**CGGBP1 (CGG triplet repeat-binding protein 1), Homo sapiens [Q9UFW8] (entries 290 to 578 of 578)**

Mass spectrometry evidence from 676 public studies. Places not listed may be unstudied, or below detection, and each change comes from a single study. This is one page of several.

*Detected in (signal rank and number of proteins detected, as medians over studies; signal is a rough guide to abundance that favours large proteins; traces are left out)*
- NCI-H929 cells; no. 3700 of 8500 (1 study)
- OVSAHO cells; no. 2900 of 5000 (1 study)
- KM12SM cells; no. 3300 of 6700 (1 study)
- pelvis bone marrow; no. 3000 of 5500 (1 study)
- PC-3 cells; no. 3300 of 6600 (8 studies, middle half 3000 to 3600)
- osteosarcoma cells; no. 3400 of 7100 (1 study)
- HUVEC-CS cells; no. 3100 of 5900 (1 study)
- head and neck squamous cell carcinoma tumor; no. 3900 of 9200 (1 study)
- jejunal enteroids; no. 3400 of 6700 (1 study)
- tumor pericytes; no. 3100 of 5600 (1 study)
- osteoblasts; no. 3500 of 7100 (1 study)
- HepG2 cells; no. 3600 of 7800 (10 studies, middle half 3100 to 4300)
- CHME3 cells; no. 2500 of 3800 (1 study)
- pancreatic neuroendocrine neoplasm; no. 3400 of 7000 (1 study)
- trophectoderm-like cells; no. 3800 of 8600 (1 study)
- T-REx-293 cells; no. 3500 of 7100 (2 studies, 2900 to 4000)
- cortical organoids; no. 2900 of 4900 (3 studies, 2600 to 3200)
- PLB-985 cells; no. 3200 of 5900 (1 study)
- lung; no. 3900 of 8800 (3 studies, 3100 to 4100)
- K562 cells; no. 3500 of 7000 (15 studies, middle half 2900 to 4100)
- iPSC-derived macrophages; no. 4000 of 9100 (1 study)
- bladder cancer cell lines; no. 2900 of 4900 (1 study)
- HT-29 cells; no. 4000 of 9100 (3 studies, 3400 to 6200)
- iPSC-derived astrocytes (Homo sapiens with JC polyomavirus); no. 3600 of 7600 (1 study)
- iPSC-derived neuronal cells; no. 3700 of 7600 (1 study)
- vertebra; no. 3200 of 5700 (1 study)
- nasal mucosa; no. 2600 of 4000 (1 study)
- RPE1 cells; no. 3000 of 5100 (2 studies, 2700 to 3300)
- naive pluripotent stem cells; no. 2800 of 4300 (1 study)
- exocrine pancreas; no. 3200 of 5800 (2 studies, 2800 to 3600)
- SW1463 cells; no. 3900 of 8600 (1 study)
- iPSC-derived cardiomyocyte differentiation culture; no. 2800 of 4400 (1 study)
- H9 embryonic stem cells; no. 2800 of 4600 (1 study)
- bone marrow mesenchymal stem cells; no. 3600 of 7100 (1 study)
- tumor; no. 3300 of 6200 (1 study)
- colorectal adenoma; no. 3100 of 5200 (2 studies, 2700 to 3400)
- synovial membrane; no. 3500 of 7000 (1 study)
- umbilical vein endothelial cells; no. 3300 of 6200 (2 studies, 3000 to 3600)
- lymphoma cell lines; no. 4100 of 9100 (1 study)
- ovarian tumor; no. 3700 of 7300 (3 studies, 1200 to 4100)
- SaOS-2 cells; no. 3100 of 5400 (2 studies, 2000 to 4200)
- KURAMOCHI cells; no. 3000 of 5100 (1 study)
- Huh7 cells (Homo sapiens with Severe acute respiratory syndrome coronavirus 2); no. 3300 of 5900 (2 studies, 2800 to 3800)
- PEO1 cells; no. 3400 of 6300 (1 study)
- OV81.2 cells; no. 3700 of 7200 (1 study)
- A549 cells (Homo sapiens with Influenza B virus); no. 3200 of 5300 (1 study)
- MCF10A cells; no. 3700 of 7300 (4 studies, 3300 to 4400)
- pancreatic islets; no. 3100 of 5200 (2 studies, 2500 to 3800)
- A549-ACE2 cells (Homo sapiens with Severe acute respiratory syndrome-related coronavirus); no. 3300 of 5700 (1 study)
- differentiated neural progenitor cells; no. 3300 of 5900 (1 study)
- Panc-1 cells; no. 3600 of 6800 (4 studies, 3000 to 4800)
- PNT1A cells; no. 3200 of 5300 (1 study)
- mammary xenograft tumor (Homo sapiens with Mus musculus); no. 3900 of 8100 (1 study)
- kidney endothelial cells; no. 4000 of 8500 (1 study)
- jejunal enterocytes; no. 3400 of 6200 (1 study)
- lung endothelial cells; no. 4000 of 8500 (1 study)
- LNCaP cells; no. 3500 of 6400 (4 studies, 2800 to 4100)
- A673 cells; no. 3400 of 5900 (2 studies, 3200 to 3600)
- NCI-H1568 cells; no. 3700 of 7200 (1 study)
- HK-2 cells (Homo sapiens with Severe acute respiratory syndrome coronavirus 2); no. 2900 of 4300 (1 study)
- ovarian carcinoma; no. 3000 of 4400 (1 study)
- cardiac endothelial cells; no. 4100 of 8400 (1 study)
- U251 cells; no. 3700 of 6600 (2 studies, 3100 to 4200)
- liver endothelial cells; no. 4100 of 8400 (1 study)
- HBEC3-KT cells; no. 3100 of 4600 (1 study)
- cerebral organoids; no. 3800 of 7200 (4 studies, 2200 to 4400)
- cervical squamous cell carcinoma cells; no. 3600 of 6300 (1 study)
- monocyte-derived macrophages; no. 3400 of 5800 (1 study)
- SD-1 cells; no. 3400 of 5700 (1 study)
- EBC-1 cells; no. 3800 of 7100 (1 study)
- gastric cancer cell lines; no. 4000 of 7500 (1 study)
- TT cells; no. 4100 of 8100 (1 study)
- OV231 cells; no. 3900 of 7200 (1 study)
- Panc 10.05 cells; no. 3400 of 5500 (1 study)
- renal proximal tubular epithelial cells; no. 4000 of 7500 (1 study)
- HPNE cells; no. 3200 of 4900 (1 study)
- BJ-5ta cells; no. 3700 of 6400 (1 study)
- COR-L24 cells; no. 4300 of 8500 (1 study)
- pleura; no. 3400 of 5500 (1 study)
- iPSC-derived microglia; no. 3800 of 6700 (2 studies, 3100 to 4500)
- pericytes; no. 3700 of 6500 (1 study)
- A549 cells (Homo sapiens with Human adenovirus C serotype 5); no. 3500 of 5600 (1 study)
- AsPC-1 cells; no. 3800 of 6700 (1 study)
- kidney tubular epithelial cells; no. 4500 of 9200 (1 study)
- SKOV3-IP1 cells; no. 3700 of 6300 (1 study)
- Hs 578T cells; no. 3600 of 5800 (1 study)
- endothelial colony forming cells; no. 4300 of 8300 (1 study)
- Calu-3 cells; no. 4100 of 7400 (2 studies, 3700 to 4400)
- MDA-MB-468 cells; no. 4400 of 8800 (2 studies, 4400 to 4500)
- Caco-2 cells; no. 4100 of 7400 (1 study)
- MEL202 R625G-DEG cells; no. 4200 of 7900 (1 study)
- HCT116 cells; no. 3800 of 6500 (16 studies, middle half 3100 to 4400)
- ERα-CALUX cells; no. 3300 of 4700 (1 study)
- HaCaT cells; no. 4400 of 8400 (3 studies, 4300 to 4600)
- kidney cortex; no. 3800 of 6200 (1 study)
- T47D cells; no. 3900 of 6400 (2 studies, 3700 to 4000)
- blood outgrowth endothelial cells; no. 4400 of 8300 (1 study)
- cardiac organoids; no. 3900 of 6600 (1 study)
- Caco-2 cells (Homo sapiens with Severe acute respiratory syndrome coronavirus 2); no. 4200 of 7400 (1 study)
- renal proximal tubular epithelial cells (Homo sapiens with BK polyomavirus); no. 4200 of 7500 (1 study)
- dermal fibroblasts; no. 3900 of 6400 (3 studies, 1300 to 4600)
- SCaBER cells; no. 3600 of 5400 (1 study)
- liver sinusoidal endothelial cells; no. 4100 of 6800 (1 study)
- MIA PaCa-2 cells; no. 4100 of 6800 (5 studies, 2800 to 5300)
- H460 cells; no. 4000 of 6500 (1 study)
- iPSC-derived myoblasts; no. 3800 of 5700 (1 study)
- Hep3B2.1-7 cells; no. 4100 of 6600 (1 study)
- enteroids; no. 4000 of 6300 (1 study)
- cultured cancer cells; no. 4600 of 8300 (1 study)
- liver; no. 4400 of 7500 (2 studies, 4300 to 4500)
- LS174T cells; no. 3900 of 6000 (1 study)
- pelvis; no. 3700 of 5400 (1 study)
- THP-1 macrophages; no. 3800 of 5500 (5 studies, 2200 to 4900)
- glioblastoma cells; no. 4400 of 7200 (3 studies, 3000 to 5700)
- colon cancer cells; no. 4000 of 6100 (1 study)
- GSC456 glioblastoma stem cells; no. 4300 of 7000 (1 study)
- foreskin fibroblasts; no. 4400 of 7200 (1 study)
- exocrine pancreas parenchyma; no. 4000 of 5900 (1 study)
- PSN1 cells; no. 4900 of 8900 (1 study)
- SU.86.86 cells; no. 4600 of 7900 (1 study)
- BT-20 cells; no. 4700 of 8100 (1 study)
- SNU-423 cells; no. 4200 of 6600 (1 study)
- HFFF-TERT fibroblasts (Homo sapiens with Human betaherpesvirus 5); no. 4400 of 7000 (2 studies, 4100 to 4700)
- testis; no. 4000 of 5700 (1 study)
- ARPE-19 cells; no. 4300 of 6600 (2 studies, 3400 to 5200)
- Calu-3 cells (Homo sapiens with Severe acute respiratory syndrome coronavirus 2); no. 4700 of 7400 (3 studies, 3600 to 4800)
- MCF7 and T47D cells; no. 4800 of 7400 (1 study)
- cholangiocytes; no. 4800 of 7500 (1 study)
- fibroblasts (Homo sapiens with human cytomegalovirus); no. 4600 of 6600 (1 study)
- fibroblasts (Homo sapiens with Murine respirovirus); no. 4800 of 7300 (1 study)
- microglia; no. 4800 of 7200 (1 study)
- NCI-H2030 cells; no. 5100 of 7900 (1 study)
- metastatic pancreatic ductal adenocarcinoma tumor; no. 4800 of 7000 (1 study)
- retinal pigment epithelium; no. 4900 of 7100 (1 study)
- KYSE-270 cells; no. 5700 of 8300 (1 study)

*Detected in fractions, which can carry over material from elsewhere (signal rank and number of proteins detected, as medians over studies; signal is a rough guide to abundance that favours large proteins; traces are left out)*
- U2OS cells, nucleus; no. 500 of 3100 (1 study)
- HEK293 cells, Sarkosyl-soluble fraction; no. 620 of 3300 (1 study)
- HL-60 cells, nucleus; no. 520 of 1900 (1 study)
- KBM-7 cells, chromatin; no. 710 of 3200 (1 study)
- SU-DHL-5 cells, chromatin; no. 810 of 3400 (1 study)
- HEK293 cells, nucleoplasm; no. 930 of 4000 (1 study)
- RPE1 cells, chromatin; no. 1000 of 4600 (1 study)
- IMR-90 cells, soluble fraction; no. 1300 of 7100 (1 study)
- BLaER1 cells, chromatin; no. 1200 of 4800 (1 study)
- fibroblasts, nucleus (Homo sapiens with Murine respirovirus); no. 1500 of 6600 (1 study)
- fibroblasts, nucleus; no. 1500 of 6600 (1 study)
- HEK293 cells, chromatin; no. 1300 of 4500 (1 study)

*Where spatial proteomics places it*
- nucleus; NCI-H1568 cells, NCI-H1975 cells, NCI-H2009 cells, NCI-H727 cells, U2OS cells, iNeurons
- nucleosol; HCC827 cells, MCF7 cells, NCI-H322 cells

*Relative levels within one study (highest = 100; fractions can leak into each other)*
- haematopoietic and lymphoid cancer cell lines 100, skin cancer cell lines 58, autonomic ganglia cancer cell lines 57, prostate cancer cell lines 55, down to pleura cancer cell lines 24
- embryoid bodies 100, induced pluripotent stem cells 55, foreskin fibroblasts 42
- embryoid bodies 100, embryonic stem cells 61, foreskin fibroblasts 48
- RS4;11 cells 100, MM6 cells 83, SKM-1 cells 82, U-937 cells 81, down to HL-60 cells 15
- SH-4 cells 100, SK-MEL-1 cells 35, G-361 cells 34, A375 cells 32, down to SK-MEL-3 cells 22
- COR-L24 cells 100, TT cells 95, SU.86.86 cells 58, KYSE-270 cells 28
- Jurkat cells 100, HEK293T cells 58, SK-N-AS cells 50, CAL-33 cells 18
- U2OS cells 100, HEK293T cells 81, RPE1 cells 71, HCT116 cells 45
- SNU-387 cells 100, PH5CH hepatocytes 75, Huh7 cells 65, HLE cells 57, down to PLC/PRF/5 cells 31
- SK-MEL-2 cells 100, Jurkat cells 79, LPS141 cells 65, SK-MEL-147 cells 63, down to A431 cells 8
- HPAC cells 100, Panc 10.05 cells 66, AsPC-1 cells 60, PANC-1 cells 44, down to SW1990 cells 20
- Jurkat cells 100, U2OS cells 92, K562 cells 77, MCF7 cells 56, down to GAMG cells 3
- PH5CH-LTm cells 100, PH5CM-LTb1 cells 94, SNU-387 cells 82, PH5CH cells 62, down to PLC/PRF/5 cells 26
- GIN8 cells 100, GIN28 cells 69, GIN31 cells 48, astrocytes 35
- CaOV3 cells 100, A2780 cells 95, NIH:OVCAR-3 cells 92, SK-OV-3 cells 91, down to KURAMOCHI cells 49
- fractions of neural stem cells: nucleus 100, whole 38, cytosol 19
- MOLM-16 cells 100, NOMO-1 cells 98, K562 cells 43
- fractions of HEK293T cells: REEP5-positive ER membrane vesicles 100, whole 47, microsomes 40

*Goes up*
- 22Rv1 prostate cancer cells vs benign RWPE-1 cells, both in MEM [human 22Rv1 prostate cancer cells vs human RWPE-1 benign prostate epithelial cells]: 2.8× (n=3)
- embryoid bodies vs iPSCs [embryoid bodies differentiated from human hi12 iPSCs vs human hi12 induced pluripotent stem cells]: 1.7× (n=3)
- embryoid body differentiation vs undifferentiated stem cells [embryoid bodies differentiated from human H9 embryonic stem cells vs human H9 embryonic stem cells]: 1.6× (n=3)
- chronic heat stress 39 °C for 1 day vs 37 °C, wild type [human HEK293T cells]: 1.6× (n=3)
- cysteine-free medium vs complete medium (24 h) [human HEK293T cells]: 1.5× (n=4)
- day 11 vs day 7 of culture [human hematopoietic stem cells cultured ex vivo]: 2× (n=4)
- 10 h (G2) vs 0 h after release from palbociclib arrest [human hTERT-RPE-1 cells synchronised with palbociclib]: 1.3× (n=2)
- 15 h (M/early G1) vs 0 h after release from palbociclib arrest [human hTERT-RPE-1 cells synchronised with palbociclib]: 1.4× (n=2)
- day 1 vs day 0 of neuronal differentiation [H9 human embryonic stem cells differentiating into induced neurons by NGN2 induction]: 1.5× (n=2)
- day 2 vs day 0 of neuronal differentiation [H9 human embryonic stem cells differentiating into induced neurons by NGN2 induction]: 2× (n=2)
- day 4 vs day 0 of neuronal differentiation [H9 human embryonic stem cells differentiating into induced neurons by NGN2 induction]: 2× (n=2)
- day 6 vs day 0 of neuronal differentiation [H9 human embryonic stem cells differentiating into induced neurons by NGN2 induction]: 1.8× (n=2); this study has 2 more such comparisons
- iPSC 201B7 vs parental dermal fibroblasts [human induced pluripotent stem cells 201B7 vs human dermal fibroblasts HDF1388 in culture]: 2.4× (n=3)
- lymphocyte-rich hepatocellular carcinoma vs adjacent normal tissue [formalin-fixed paraffin-embedded liver tissue from patients with hepatocellular carcinoma]: 1.9× (n=13)
- LNCaP prostate cancer cells vs benign RWPE-1 cells, both in MEM [human LNCaP prostate cancer cells vs human RWPE-1 benign prostate epithelial cells]: 1.9× (n=3)
- DOT1L inhibitor plus EZH2 inhibitor vs DMSO [human OCI-Ly8 diffuse large B cell lymphoma cells]: 1.6× (n=4)
- PC3 prostate cancer cells vs benign RWPE-1 cells, both in MEM [human PC3 prostate cancer cells vs human RWPE-1 benign prostate epithelial cells]: 2.2× (n=3)
- 4 days vs 0 min of differentiation [human pluripotent stem cells differentiating into cerebral organoids]: 1.3× (n=4)
- 10 µM L41 (72 h) vs untreated [human U251 glioblastoma cells]: 1.7× (n=3)

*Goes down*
- 6 Gy irradiation (48 h) vs untreated, in PBRM1 knockout cells [human 1BR3-hTERT immortalized fibroblasts]: 2.1× (n=2)
- PeS-9 (4 µM, 48 h) vs DMSO vehicle [human 22Rv1 prostate cancer cells]: 1.9× (n=3)
- EBV infection (2 days) vs uninfected [primary B cells isolated from human peripheral blood and cultured]: 1.6× (n=3)
- EBV infection (4 days) vs uninfected [primary B cells isolated from human peripheral blood and cultured]: 2.9× (n=3)
- EBV infection (7 days) vs uninfected [primary B cells isolated from human peripheral blood and cultured]: 3× (n=3)
- EBV infection (14 days) vs uninfected [primary B cells isolated from human peripheral blood and cultured]: 3.1× (n=3)
- EBV infection (28 days) vs uninfected [primary B cells isolated from human peripheral blood and cultured]: 3.1× (n=3)
- doxycycline-induced EWSR1-ERG knockdown vs untreated [human CHLA-25 Ewing sarcoma cells with doxycycline-inducible EWSR1-ERG shRNA]: 2.5× (n=3)
- conversion into adipocyte-like cells vs non-converted fibroblasts [normal human dermal fibroblasts cultured in vitro]: 4.9× (n=6)
- doxycycline-induced EWSR1-ERG knockdown vs untreated [human EW-3 Ewing sarcoma cells with doxycycline-inducible EWSR1-ERG shRNA]: 1.9× (n=3)
- HSV-1 infection 48 h vs 0 h [human gingival fibroblasts cultured in vitro]: 1.6× (n=3)
- 5 µM FRB56 vs untreated [patient-derived GNS166 glioma stem cells cultured as adherent neural stem cell cultures]: 1.6× (n=4)
- cycloheximide (100 µg/ml, 24 h) vs DMSO [human HEK293 cells]: 1.3× (n=3)
- MVA infection (12 h) vs mock-infected [human HFFF-TERT telomerase-immortalised foreskin fibroblasts]: 1.3× (n=2)
- MVA infection (18 h) vs mock-infected [human HFFF-TERT telomerase-immortalised foreskin fibroblasts]: 1.4× (n=2)
- MVA infection with cytosine arabinoside (18 h) vs mock-infected [human HFFF-TERT telomerase-immortalised foreskin fibroblasts]: 1.5× (n=2)
- miR-940 overexpression vs control pre-miR transfection [human HT-1080 fibrosarcoma cells]: 1.5× (n=4)
- replicative senescent vs proliferative [NP-40-insoluble fraction of human IMR90 lung fibroblasts]: quantified only in Proliferative (n=4)
- replicative senescent vs proliferative, both ATP-supplemented [NP-40-insoluble fraction of human IMR90 lung fibroblasts]: 1.5× (n=4)
- replicative senescent vs proliferative [NP-40-soluble fraction of human IMR90 lung fibroblasts]: 2× (n=4)
- replicative senescent vs proliferative, both ATP-supplemented [NP-40-soluble fraction of human IMR90 lung fibroblasts]: 1.8× (n=4)
- replicative senescent vs proliferative [total lysate of human IMR90 lung fibroblasts]: 2× (n=4)
- Inflachromene (5 days) vs untreated [proliferative early-passage human IMR90 lung fibroblasts]: 1.7× (n=3)
- serum starvation (0.01% FBS, 1 day) vs complete medium [proliferative early-passage human IMR90 lung fibroblasts]: 1.6× (n=3)
- ATG12 knockout vs wild type [day-12 induced neurons derived from human H9 embryonic stem cells]: 1.6× (n=3)
- pro-fibrotic conditions (no bFGF, higher seeding density) vs control (bFGF) [decellularized extracellular matrix deposited by iPSC-derived cardiac fibroblasts]: 2.2× (n=3)
- day 60 vs day 5 of maturation, wild type [human iPSC-derived cardiomyocytes]: 16× (n=3)
- day 60 vs day 5 of maturation, cTnC D65A mutant [human iPSC-derived cardiomyocytes]: 45× (n=3)
- day 5 vs day 0 of doxycycline-induced NGN3 differentiation [human NGN3-inducible iPSC-derived neurons (NGN3m line) differentiated in culture]: 1.5× (n=3)
- day 5 vs day 3 of doxycycline-induced NGN3 differentiation [human NGN3-inducible iPSC-derived neurons (NGN3m line) differentiated in culture]: 1.9× (n=3)
- HSV-1 (MOI 0.1, 5 days) vs mock infection [human iPSC-derived (KOLF2.1J) neurons differentiated for 21 days]: 2.8× (n=3)
- HSV-1 (MOI 1, 5 days) vs mock infection [human iPSC-derived (KOLF2.1J) neurons differentiated for 21 days]: 2.4× (n=3)
- day 13 of differentiation vs day 0 iPSCs [human Ff-I01 iPSCs differentiated into hepatocyte-like cells in 2D culture]: 1.7× (n=3)
- day 21 of differentiation vs day 0 iPSCs [human Ff-I01 iPSCs differentiated into hepatocyte-like cells in 2D culture]: 2.2× (n=3)
- basal-out suspension culture vs Matrigel culture, both in differentiation medium for 6 days [human jejunal enteroids derived from adult stem cells]: 2.4× (n=4)
- apical-out suspension culture vs Matrigel culture, both in differentiation medium for 6 days [human jejunal enteroids derived from adult stem cells]: 3.3× (n=4)
- chronic BRAF-inhibitor resistant vs parental, both DMSO-treated [human K029A melanoma cells]: 1.7× (n=3)
- differentiation day 3 (72 h) vs proliferating myoblasts (day -1) [immortalized human KM155C25 skeletal muscle satellite cells]: 1.4× (n=3)
- differentiation day 4 (96 h) vs proliferating myoblasts (day -1) [immortalized human KM155C25 skeletal muscle satellite cells]: 1.4× (n=3)
- compound T (48 h) vs DMSO [human LNCaP cells]: 1.9× (n=3)
- FGF2 (24 h) vs control [human MCF-7 breast cancer cells]: 1.5× (n=3)
- FGF4 (24 h) vs control [human MCF-7 breast cancer cells]: 1.8× (n=3)
- tamoxifen-resistant (TAMR) vs parental, both serum-starved and unstimulated [human MCF7 breast cancer cells]: 1.6× (n=3)
- palbociclib (7 days) vs DMSO, in serum-containing medium [human MDA-MB-231 breast cancer cells]: 3.8× (n=2)
- palbociclib (7 days) vs DMSO, serum-free medium for the last 24 h [human MDA-MB-231 breast cancer cells]: 3.5× (n=3)
- doxycycline-induced EWSR1-FLI1 knockdown vs untreated [human MHH-ES-1 Ewing sarcoma cells with doxycycline-inducible EWSR1-FLI1 shRNA]: 1.5× (n=3)
- IGF1 supplementation vs none, day 3 of differentiation [primary human myotubes differentiated in culture from skeletal muscle myoblasts in serum-free medium]: 1.6× (n=4)
- day 10 vs day 1 of differentiation, without IGF1 [primary human myotubes differentiated in culture from skeletal muscle myoblasts in serum-free medium]: 2.1× (n=4)
- day 10 vs day 1 of differentiation, with IGF1 [primary human myotubes differentiated in culture from skeletal muscle myoblasts in serum-free medium]: 2.6× (n=4)
- RMC-7977 (168 h) vs DMSO [human PANC-1 pancreatic cancer cells]: 1.5× (n=3)
- day 59 duct-like organoids vs day 13 pancreatic progenitors [pancreatic cells differentiated in vitro from human embryonic stem cell line HUES8]: 1.4× (n=3)
- day 8 vs day 0 of neuronal induction, 2D culture [human ReNcell neural stem cells differentiated into neurons]: 1.7× (n=2)
- day 18 vs day 0 of neuronal induction, 2D culture [human ReNcell neural stem cells differentiated into neurons]: 2.4× (n=2)
- day 3 vs day 0 of neuronal induction, 3D culture [human ReNcell neural stem cells differentiated into neurons]: 1.7× (n=2)
- day 8 vs day 0 of neuronal induction, 3D culture [human ReNcell neural stem cells differentiated into neurons]: 2× (n=2)
- day 18 vs day 0 of neuronal induction, 3D culture [human ReNcell neural stem cells differentiated into neurons]: 2.7× (n=2)
- palbociclib 6 days vs 2 days [human RPE1 cells arrested in G1 with palbociclib]: 1.4× (n=3)
- palbociclib alone (enlarged) vs palbociclib plus Torin1 for 6 days [human RPE1 cells arrested in G1 with palbociclib]: 1.8× (n=3)
- enlarged cells vs contact-inhibited cells, both in palbociclib for 6 days [human RPE1 cells arrested in G1 with palbociclib]: 1.5× (n=3)
- FT671 vs DMSO, undifferentiated [human SH-SY5Y neuroblastoma cells]: 1.8× (n=3)
- differentiation for 10 days vs undifferentiated, wild type [human SH-SY5Y neuroblastoma cells]: 2.6× (n=3)
- 10-fold excess cysteine vs complete medium (24 h) [human SKBR3 cells]: 1.8× (n=3)
- chronic vs acute stimulation at day 6 [in vitro stimulated primary human T cells]: 2.1× (n=3)
- day 60 vs day 40 [intact dorsal forebrain-enriched telencephalic organoids grown from human H9 embryonic stem cells]: 1.3× (n=3)
- MVA infection (12 h) vs mock-infected (12 h) [PMA-differentiated human THP-1 macrophages]: 1.7× (n=2)
- MVA infection with cytosine arabinoside (12 h) vs mock-infected (12 h) [PMA-differentiated human THP-1 macrophages]: 1.6× (n=2)
- PMA-differentiated M0 macrophages vs undifferentiated THP-1 monocytes [PMA-differentiated human THP-1 macrophages vs human THP-1 cells]: 2.7× (n=3)
- CPSF6 knockdown vs non-silencing control, both at 37 °C [human U-2 OS osteosarcoma cells]: 1.8× (n=4)
- CPSF6 knockdown vs non-silencing control, both at 39 °C [human U-2 OS osteosarcoma cells]: 2.3× (n=4)
- TA shRNA knockdown vs no knockdown, both with doxycycline for 9 days [human WaGa Merkel cell carcinoma cells]: 2.1× (n=3)
- aging vs control [human WI-38 fibroblast cells]: 2.6×

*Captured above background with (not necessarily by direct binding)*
- IQGAP3 promoter region 2 DNA pull-down vs control pull-down [biotinylated DNA pull-downs from nuclear extracts of human glioblastoma stem cells]: 6.5× (n=2)
- anti-IGF2BP3 pull-down vs control IgG, tunicamycin [anti-IGF2BP3 or control IgG immunoprecipitates from human HCT116 cells]: 230× (n=3)
- EPOP C-terminal mutant pull-down vs GFP alone [anti-FLAG pull-downs from human HEK293 cells stably expressing FLAG-HA-EPOP vs anti-FLAG pull-downs from human HEK293 cells stably expressing FLAG-HA-GFP]: quantified only in EPOP Cterm mutant (n=4)
- FLAG-SCRIB pull-down vs control pull-down [anti-FLAG pull-downs from human HEK293T cells]: 32× (n=9)
- FLAG-Nup50 (aa 1-120) pull-down vs empty vector [anti-FLAG pull-downs from human HEK293T cells]: quantified only in FLAG-Nup50 1-120 (n=3)
- nucleosome pull-down vs empty beads [streptavidin-bead pull-downs from human HEK293T cell lysate]: 14× (n=3)
- chromatosome (unmodified H1.2) pull-down vs empty beads [streptavidin-bead pull-downs from human HEK293T cell lysate]: 9.5× (n=3)
- MAFG miniTurbo pull-down (DMSO) vs NLS-miniTurbo control [streptavidin pull-downs of biotinylated proteins from human HEK293T cells expressing miniTurbo fusions]: quantified only in MAFG DMSO (n=2)
- Af1521 beads vs empty beads, with wild-type PARP14 expressed [Af1521 macrodomain pull-downs from human HEK293T cells expressing YFP-PARP14 vs empty control-bead pull-downs from human HEK293T cells expressing YFP-PARP14]: 2.7× (n=5, technical repeats)
- Af1521 beads vs empty beads, with macrodomain 1 mutant PARP14 expressed [Af1521 macrodomain pull-downs from human HEK293T cells expressing YFP-PARP14 vs empty control-bead pull-downs from human HEK293T cells expressing YFP-PARP14]: 2.8× (n=5, technical repeats)
- CGGBP1 immunoprecipitation vs control IgG immunoprecipitation [anti-CGGBP1 immunoprecipitation from human U-2OS osteosarcoma cells]: 330× (n=3)
- TurboID-Δ40p53α pull-down vs TurboID alone [streptavidin pull-downs from human U2OS Flp-In T-REx cells expressing TurboID fusions, induced with tetracycline for 24 h]: quantified only in Δ40p53α (n=3)

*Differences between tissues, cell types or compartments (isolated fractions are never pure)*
- nucleus vs cytosol, resting cells [Homo sapiens CD4+ T cells]: 4.1× higher (n=3)
- FOXJ1-positive vs FOXJ1-negative epithelium [laser-microdissected epithelial cells from human fallopian tube lesions and high-grade serous carcinoma]: 1.7× lower (n=25)
- foreskin fibroblasts vs HS980 embryonic stem cells [Homo sapiens]: 1.4× lower (n=3)
- immortalized HCMEC/D3 cells vs primary HBMVEC [Homo sapiens]: 1.6× higher (n=3)
- HepG2 cells vs PH5CH hepatocytes [Homo sapiens]: 1.6× lower (n=3)
- hiPS cells vs HEK293 cells, both carrying inducible KRAB-dCas9 [Homo sapiens]: 1.8× lower (n=3)
- neurites vs somata, wild-type ZNF804A [Homo sapiens iPSC-derived cortical neurons]: 2.7× lower (n=5)
- 100,000 g pellet vs 10,000 g pellet [extracellular vesicles from conditioned medium of human Jurkat cells]: 1.8× lower (n=3)
- KURAMOCHI vs NIHOVCAR3 cells [Homo sapiens]: 1.9× lower (n=6)
- KURAMOCHI vs CAOV3 cells [Homo sapiens]: 2× lower (n=6)
- CD44-negative GLAST-negative oligodendrocyte-like cells vs CD44-positive GLAST-positive astrocyte-like cells [sorted cells of the IDH1-mutant astrocytoma-derived line LGG275 after growth factor withdrawal]: 2.2× higher (n=3)
- nucleus vs whole cell input [human neural stem cells]: 2.6× higher (n=4)
- nucleus vs cytosol [human neural stem cells]: 5.3× higher (n=4)
- PC3 vs 22RV1 cells, both vehicle controls in full medium [Homo sapiens]: 2.8× lower (n=2)
- whole adipose tissue vs stromal vascular fraction [Homo sapiens]: quantified only in Stromal vascular fraction (n=7)

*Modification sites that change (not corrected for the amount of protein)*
- S164 phosphorylation (Q9UFW8): MRTX1257 (24 h) vs DMSO [human MIA PaCa-2 pancreatic cancer cells]: 1.6× higher (n=4)
- S164 phosphorylation (Q9UFW8): cisplatin for 24 h vs untreated, V5-CT45 cells [human OVCAR5 ovarian cancer cells]: 2× lower (n=4)
- S164 phosphorylation (Q9UFW8): vvDD-IL2 vaccinia virus infection vs mock [human PANC-1 pancreatic carcinoma cells]: 1.4× higher (n=4)
- S164 phosphorylation (Q9UFW8): DYRK1A(WT)-SFB overexpression vs parental [human RPE-1 retinal pigment epithelial cells]: 2.5× lower (n=4)
- S164 phosphorylation (Q9UFW8): 10 µM L41 (72 h) vs untreated [human U251 glioblastoma cells]: 2× higher (n=4)